MCM2 (DNA replication licensing factor MCM2), Canis lupus

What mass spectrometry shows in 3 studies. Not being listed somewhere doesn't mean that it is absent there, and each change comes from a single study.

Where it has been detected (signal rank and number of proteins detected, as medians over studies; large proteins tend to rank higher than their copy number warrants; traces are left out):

  MDCK cells (Canis lupus familiaris with Influenza A virus) — no. 500 of 1300 (1 study)
  SI-6 cells (Canis lupus familiaris with Influenza A virus) — no. 580 of 1300 (1 study)
  endothelial colony-forming cells — no. 1700 of 7200 (1 study)

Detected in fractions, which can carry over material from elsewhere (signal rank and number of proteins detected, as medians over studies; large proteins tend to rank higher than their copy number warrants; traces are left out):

  dog uterine stromal cells, extracellular vesicles — no. 340 of 2200 (1 study)